Escherichia coli yegS (Lipid kinase YegS)

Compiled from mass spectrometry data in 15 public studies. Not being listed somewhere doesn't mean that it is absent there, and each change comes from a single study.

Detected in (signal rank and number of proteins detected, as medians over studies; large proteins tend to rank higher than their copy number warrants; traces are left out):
  biofilm	rank 1100 of 2100 (2 studies, 1100 to 1200)
  cultured cells	rank 1300 of 2300 (11 studies, middle half 1100 to 1500)
  cultured cells (Escherichia coli with Escherichia phage hildybeyeler)	rank 1400 of 2400 (1 study)

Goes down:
  Escherichia coli K-12 cells | editing-deficient IleRS vs wild-type IleRS, both with clpB deletion and valine added | 2.2x (n=4)
  Escherichia coli K-12 cells | valine added vs no addition, editing-deficient IleRS with clpB deletion | 1.5x (n=4)
  Escherichia coli K-12 cells | valine added vs no addition, editing-deficient IleRS | 1.7x (n=4)
  Escherichia coli K-12 cells | norvaline added vs no addition, editing-deficient IleRS | 1.9x (n=4)
  Escherichia coli K-12 MG1655 cells grown in Gutnick minimal medium and nitrogen-starved for 24 h | sdsR deletion vs wild type | 1.4x (n=3)
  Escherichia coli K-12 MG1655 cells grown in Gutnick minimal medium and nitrogen-starved for 24 h | hfq deletion vs wild type | 6.6x (n=3)